CFAP70 (Cilia- and flagella-associated protein 70) in Homo sapiens [Q5T0N1]

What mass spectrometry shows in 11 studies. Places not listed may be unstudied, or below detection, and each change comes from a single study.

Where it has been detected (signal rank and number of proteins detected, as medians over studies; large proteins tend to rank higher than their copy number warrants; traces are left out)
bronchoalveolar lavage fluid — no. 1000 of 4600 (1 study)
sperm — no. 1400 of 4000 (7 studies, 840 to 2000)
nasal epithelium ALI culture — no. 1600 of 4300 (1 study)
nasal epithelium ALI culture (Homo sapiens with Severe acute respiratory syndrome coronavirus 2) — no. 1600 of 4300 (1 study)

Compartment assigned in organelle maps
cytosol — NCI-H1975 cells

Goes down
invasive carcinoma vs FOXJ1-negative epithelium — laser-microdissected epithelial cells from human fallopian tube lesions and high-grade serous carcinoma — quantified only in FOXJ1 negative (n=6)

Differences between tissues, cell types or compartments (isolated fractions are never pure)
FOXJ1-positive vs FOXJ1-negative epithelium — laser-microdissected epithelial cells from human fallopian tube lesions and high-grade serous carcinoma — 2.7-fold higher (n=25)